# PIH1 domain-containing protein (LDBPK_191470) in Leishmania donovani

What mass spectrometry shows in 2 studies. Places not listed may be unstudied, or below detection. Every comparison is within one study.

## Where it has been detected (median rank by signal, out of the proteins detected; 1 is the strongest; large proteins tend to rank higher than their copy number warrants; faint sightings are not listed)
cultured cells: no. 3300 of 5800 (2 studies, 3000 to 3600)

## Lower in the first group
Leishmania donovani ornithine decarboxylase deletion (del-odc) promastigotes | 48 h putrescine starvation vs putrescine-supplemented 0 h | 1.4x (n=3)
Leishmania donovani spermidine synthase deletion (del-spdsyn) promastigotes | 48 h spermidine starvation vs spermidine-supplemented 0 h | 1.4x (n=3)